## UDP-glycosyltransferase 85A1 (UGT85A1) in Arabidopsis thaliana

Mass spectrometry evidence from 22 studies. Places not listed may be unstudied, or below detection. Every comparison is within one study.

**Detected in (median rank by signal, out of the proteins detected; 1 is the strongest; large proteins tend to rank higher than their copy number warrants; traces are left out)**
* shoot [rank 2000 of 6000 (3 studies, 1200 to 2800)]
* seedling [rank 2400 of 4500 (10 studies, middle half 2200 to 2900)]
* root [rank 3000 of 4800 (3 studies, 2500 to 3100)]
* whole plant [rank 3100 of 4900 (3 studies, 2300 to 5900)]

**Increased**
* pNHP1 line vs wild type, in leaves of 28-day-old Arabidopsis thaliana plants: 5.7x (n=3)
* pNHP2 line vs wild type, in leaves of 28-day-old Arabidopsis thaliana plants: 5.7x (n=3)
* 10 mM KNO3 vs 1 mM KNO3, in anac mutant, in roots of 11-day-old Arabidopsis thaliana seedlings: 2.7x (n=3)
* 72 h white light vs 0 h (etiolated), in whole seedlings of Arabidopsis thaliana Col-0 grown 3 days in the dark: 2.1x (n=3)
* snap33-1 mutant vs wild type, in 12-day-old Arabidopsis thaliana seedlings: 2.2x (n=3)
* var1-1 mutant vs wild type, under cold stress at 12 °C, in whole Arabidopsis thaliana plants: 1.6x (n=3)
* carbon starvation vs control with carbon, in Arabidopsis thaliana Col-0 plants: 4x (n=4)
* nitrogen starvation vs control with nitrogen, in Arabidopsis thaliana Col-0 plants: 1.9x (n=4)
* carbon starvation vs control with carbon, in atg5 knockout, in Arabidopsis thaliana plants: 7.9x (n=4)
* nitrogen starvation vs control with nitrogen, in atg5 knockout, in Arabidopsis thaliana plants: 1.9x (n=4); this study has 4 more such comparisons

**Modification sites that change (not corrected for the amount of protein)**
* K199 ubiquitination (K-ε-GG) (Q9SK82): dexamethasone (10 µM, 6 h, VND7 induction) vs mock, in VND7-VP16-GR line, in 10-day-old Arabidopsis thaliana seedlings: 2.6x higher (n=4)
* K451 ubiquitination (K-ε-GG) (Q9SK82): dexamethasone (10 µM, 6 h, VND7 induction) vs mock, in VND7-VP16-GR line, in 10-day-old Arabidopsis thaliana seedlings: 5.9x higher (n=4)